# Coiled-coil domain-containing protein 150 (CCDC150) in Homo sapiens [Q8NCX0]

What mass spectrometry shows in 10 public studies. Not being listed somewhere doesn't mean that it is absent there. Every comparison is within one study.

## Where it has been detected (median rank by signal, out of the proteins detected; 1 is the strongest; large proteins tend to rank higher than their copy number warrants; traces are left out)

• skin-derived mast cells	#970 of 4100 (1 study)
• monocytes	#1700 of 2800 (1 study)
• hCMEC/D3 cells	#1900 of 3200 (1 study)
• sperm	#2700 of 6800 (2 studies, 2200 to 3200)
• transplanted colon organoids	#2800 of 6700 (1 study)
• monocytes (Homo sapiens with Zika virus)	#1900 of 2800 (1 study)
• prostate cancer cells	#4500 of 9600 (1 study)
• colon organoids	#4400 of 7500 (1 study)
• SW620 cells	#4400 of 7200 (1 study)
• AsPC-1 cells	#4500 of 6700 (1 study)
• colon goblet cells	#4500 of 6800 (1 study)

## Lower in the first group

• DON plus prostratin vs untreated [human U937 promonocytic cells]: 1.7-fold (n=3)